== groS – 10 kDa chaperonin in Akkermansia muciniphila [B2UKV7] ==

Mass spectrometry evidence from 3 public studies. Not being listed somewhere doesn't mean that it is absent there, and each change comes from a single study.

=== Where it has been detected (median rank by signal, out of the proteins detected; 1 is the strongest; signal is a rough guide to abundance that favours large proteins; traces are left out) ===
cultured cells	rank 130 of 570 (2 studies, 85 to 180)

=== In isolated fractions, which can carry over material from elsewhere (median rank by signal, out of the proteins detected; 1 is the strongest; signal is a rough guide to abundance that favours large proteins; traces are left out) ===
cultured cells, EV-free supernatant	rank 60 of 1000 (1 study)

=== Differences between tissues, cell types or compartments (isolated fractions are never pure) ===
extracellular vesicles vs EV-free supernatant — secreted fractions of Akkermansia muciniphila culture medium — 41-fold lower (n=3)